Title: Fatty Acid CoA Synthetase family (acs-21), Caenorhabditis elegans

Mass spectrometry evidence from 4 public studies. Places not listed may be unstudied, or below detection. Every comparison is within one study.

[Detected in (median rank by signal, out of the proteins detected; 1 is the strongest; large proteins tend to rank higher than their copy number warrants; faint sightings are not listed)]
dauer larva [no. 1100 of 3100 (1 study)]
young adult [no. 3300 of 5400 (1 study)]

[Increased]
whole adult Caenorhabditis elegans worms fed E. coli HT115 | adult day 12 vs adult day 2, both control RNAi | 1.7-fold (n=5)

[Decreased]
whole daf-2(e1370) mutant Caenorhabditis elegans larvae | L3 larvae (exiting dauer) vs dauer larvae | quantified only in dauer (n=3)
soluble fraction of lysate from non-synchronized hsp-17 deletion Caenorhabditis elegans heated at 37 °C | added Sip1 vs no added chaperone | 3.2-fold (n=4)